== Staphylococcus aureus gatD Lipid II isoglutaminyl synthase (glutamine-hydrolyzing) subunit GatD [A0A0H2XJQ7] ==

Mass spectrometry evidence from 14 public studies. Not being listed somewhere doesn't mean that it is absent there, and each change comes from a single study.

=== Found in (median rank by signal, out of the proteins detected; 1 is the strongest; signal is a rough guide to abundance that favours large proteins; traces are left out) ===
cultured cells — rank 740 of 1500 (13 studies, middle half 600 to 780)

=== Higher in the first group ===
pooled human serum (2 h) vs RPMI 1640 medium (2 h) — Staphylococcus aureus strain BPH2819 cultured cells — 3.3× (n=6)
6 µM L15 (5 h) vs DMSO — Staphylococcus aureus USA300 Lac (JE2) cells — 1.5× (n=4)

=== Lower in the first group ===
6 h vs 3 h of growth — secreted proteins from Staphylococcus aureus USA300 LAC cultures grown in TSB — 2.9× (n=4)
16 h vs 3 h of growth — secreted proteins from Staphylococcus aureus USA300 LAC cultures grown in TSB — 3.3× (n=4)